Title: thiB (Thiamine-binding periplasmic protein) in Escherichia coli

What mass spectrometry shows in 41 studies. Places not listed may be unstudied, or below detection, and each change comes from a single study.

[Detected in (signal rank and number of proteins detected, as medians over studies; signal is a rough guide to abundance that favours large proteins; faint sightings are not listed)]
• cultured cells  #880 of 2000 (37 studies, middle half 610 to 1200)
• cultured cells (Escherichia coli with Escherichia virus T7)  #1100 of 2700 (1 study)
• cultured cells (Escherichia coli with Piromyces finnis)  #870 of 1600 (1 study)
• biofilm  #1700 of 2400 (1 study)

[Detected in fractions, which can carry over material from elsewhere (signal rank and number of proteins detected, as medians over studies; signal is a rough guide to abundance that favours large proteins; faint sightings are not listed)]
• cultured cells, 50S ribosomal subunits  #110 of 560 (1 study)
• cultured cells, insoluble fraction  #270 of 2100 (1 study)
• cultured cells, soluble fraction  #540 of 2100 (1 study)

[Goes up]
• Escherichia coli K-12 MG1655 cells grown in MOPS glucose minimal medium; aerobic vs anaerobic growth, wild type: 1.7× (n=3)
• soluble fraction of E. coli delta metC cells grown in minimal medium to stationary phase; Resc4 expression vs natural metC expression: 1.5× (n=3)